**COL3A1 Collagen type III alpha 1 chain, Sus scrofa**

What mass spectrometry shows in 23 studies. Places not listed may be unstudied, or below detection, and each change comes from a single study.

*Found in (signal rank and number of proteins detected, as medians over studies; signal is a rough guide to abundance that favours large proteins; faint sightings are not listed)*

  cartilage	no. 4 of 54 (1 study)
  artery	no. 72 of 2100 (1 study)
  articular cartilage	no. 69 of 520 (1 study)
  breast	no. 170 of 2200 (1 study)
  longissimus dorsi muscle	no. 400 of 5100 (1 study)
  fermented sausage (Sus scrofa with Lactococcus lactis)	no. 290 of 1900 (1 study)
  endometrium	no. 620 of 5100 (1 study)
  skeletal muscle	no. 610 of 3000 (1 study)
  lung	no. 750 of 2800 (2 studies, 640 to 850)
  anterior pituitary cells	no. 1200 of 6400 (1 study)
  cerebrospinal fluid	no. 410 of 740 (1 study)
  lung lower lobe	no. 980 of 3200 (1 study)
  pancreas	no. 1500 of 6500 (2 studies, 440 to 2500)
  lung	no. 1300 of 4200 (2 studies)
  blood plasma	no. 640 of 1000 (1 study)
  vocal fold	no. 810 of 1600 (1 study)
  right ventricle	no. 1900 of 5000 (1 study)
  left atrium	no. 2000 of 5200 (1 study)
  lung upper lobe	no. 1600 of 2900 (1 study)
  right atrium	no. 2100 of 5200 (1 study)
  left ventricle	no. 2200 of 5000 (1 study)
  liver	no. 2500 of 5600 (1 study)

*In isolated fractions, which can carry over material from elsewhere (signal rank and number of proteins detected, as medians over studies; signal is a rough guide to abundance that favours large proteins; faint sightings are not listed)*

  breast, decellularized extracellular matrix	no. 9 of 1300 (1 study)
  artery, decellularized extracellular matrix	no. 59 of 2400 (1 study)

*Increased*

  blood plasma of female Yorkshire pigs depleted of abundant proteins, 36 h into the experiment; abdominal sepsis with early APRV vs sham laparotomy: 3.2× (n=4)

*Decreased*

  backfat of Ningxiang barrow pigs; 240 days vs 60 days of age: 1.5× (n=3)
  backfat of Ningxiang barrow pigs; 360 days vs 60 days of age: 1.6× (n=3)
  decellularized stomach extracellular matrix from pigs; adult pig vs piglet source tissue: 3× (n=3)